**Caenorhabditis elegans fubl-1, K Homology domain-containing protein**

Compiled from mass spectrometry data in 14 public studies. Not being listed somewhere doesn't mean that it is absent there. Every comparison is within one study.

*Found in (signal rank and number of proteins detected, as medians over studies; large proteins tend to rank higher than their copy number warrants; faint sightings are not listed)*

• whole animal — #950 of 5000 (3 studies, 640 to 1000)
• whole organism — #1100 of 4000 (6 studies, 340 to 1900)
• gonad — #840 of 2500 (1 study)
• young adult — #1600 of 4900 (1 study)
• intestine — #1400 of 2100 (1 study)

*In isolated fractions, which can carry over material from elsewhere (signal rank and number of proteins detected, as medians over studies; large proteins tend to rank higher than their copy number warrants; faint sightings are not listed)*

• whole-animal lysate, soluble fraction — #740 of 4000 (1 study)

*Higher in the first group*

• adult day 10 vs adult day 5 [single whole adult Caenorhabditis elegans worms]: 1.7-fold (n=10)
• rpn-6 RNAi vs empty vector RNAi [whole day 5 adult Caenorhabditis elegans worms]: 1.6-fold (n=3)

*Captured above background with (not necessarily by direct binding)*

• gfp::lin-41 mRNA pulldown vs no-target control [RNA pull-downs from UV-crosslinked young adult Caenorhabditis elegans lysates]: 16-fold (n=3)
• gld-1::gfp mRNA pulldown vs no-target control [RNA pull-downs from UV-crosslinked young adult Caenorhabditis elegans lysates]: 9.8-fold (n=3)
• UV-crosslinked vs non-crosslinked oligo(dT) capture, wild type [oligo(dT) pull-downs from young adult wild-type Caenorhabditis elegans worms]: 66-fold (n=2)
• UV-crosslinked vs non-crosslinked oligo(dT) capture, vhl-1(ok161) mutant [oligo(dT) pull-downs from young adult vhl-1(ok161) mutant Caenorhabditis elegans worms]: 17-fold (n=2)

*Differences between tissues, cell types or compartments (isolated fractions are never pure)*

• gonad vs intestine, single-worm tissue [Caenorhabditis elegans]: 3.7-fold higher (n=6)